1-deoxy-D-xylulose-5-phosphate synthase 2 (dxs2), Streptomyces coelicolor [Q8CJP7]

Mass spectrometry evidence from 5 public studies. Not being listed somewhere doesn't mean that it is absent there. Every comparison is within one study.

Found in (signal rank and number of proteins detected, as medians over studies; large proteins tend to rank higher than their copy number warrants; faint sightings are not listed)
- cultured cells: rank 630 of 1900 (4 studies, 350 to 870)

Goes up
- 65 h vs 33 h after inoculation (after vs before phosphate depletion) — mycelium of Streptomyces coelicolor M1152 from batch fermentations — 1.8x (n=3)

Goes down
- 41 h vs 29 h after inoculation (after vs before phosphate depletion) — mycelium of Streptomyces coelicolor M145 from batch fermentations — 2.4x (n=3)
- wblC deletion vs wild type, both treated with tetracycline — 70S ribosome fractions from Streptomyces coelicolor A3(2) wblC deletion mutant cells vs 70S ribosome fractions from wild-type Streptomyces coelicolor A3(2) cells — 1.6x (n=4)